Homo sapiens Zinc finger protein 14 (ZNF14)

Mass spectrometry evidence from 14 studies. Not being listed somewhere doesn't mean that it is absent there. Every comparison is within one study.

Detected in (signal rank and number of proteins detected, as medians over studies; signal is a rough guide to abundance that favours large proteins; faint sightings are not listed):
- hESC-derived organoids | no. 4000 of 7200 (1 study)
- NCI-H660 cells | no. 5000 of 9500 (1 study)
- MDA-MB-231 cells | no. 5600 of 9400 (1 study)
- SNU-C5 cells (Homo sapiens with Escherichia coli) | no. 5600 of 9100 (1 study)
- SNU-C5 cells | no. 5400 of 8000 (1 study)
- Merkel cell carcinoma xenograft tumor (Homo sapiens with Mus musculus) | no. 6900 of 11000 (1 study)
- SK-MEL-28 cells | no. 7400 of 11000 (1 study)
- HCT116 cells | no. 7400 of 11000 (1 study)

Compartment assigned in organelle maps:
- nucleus | NCI-H1975 cells, NCI-H2009 cells, NCI-H727 cells

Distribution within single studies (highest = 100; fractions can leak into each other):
- HPB-ALL cells 100, COG-LL-355h cells 85, RPMI-8402 cells 73, REH cells 71, down to ALL-PO cells 17

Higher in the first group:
- human iPSC-derived cells carrying doxycycline-inducible NGN2, cultured feeder-free | day 14 of neuronal induction vs undifferentiated iPSCs | 1.7x (n=3)
- human KOLF2.1J iPSCs differentiated into neurons in culture | day 21 of neuronal differentiation vs undifferentiated iPSCs | 1.6x (n=5)
- formalin-fixed paraffin-embedded testis biopsies from men with azoospermia | Sertoli cell only syndrome vs obstructive azoospermia with normal spermatogenesis | 6.2x (n=9)

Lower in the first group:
- human MCF7 breast cancer cells | long-term estrogen-deprived (LTED) vs parental, both serum-starved and unstimulated | quantified only in parental 0 min (n=3)
- human SW1222 colorectal cancer cells | acidic pH 6.4 vs pH 7.4, both in hypoxia | 2x (n=3)

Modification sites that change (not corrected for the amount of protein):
- K529 acetylation (P17017): human JJN3 multiple myeloma cells | KANSL2 knockout vs wild type | 1.8x lower (n=4)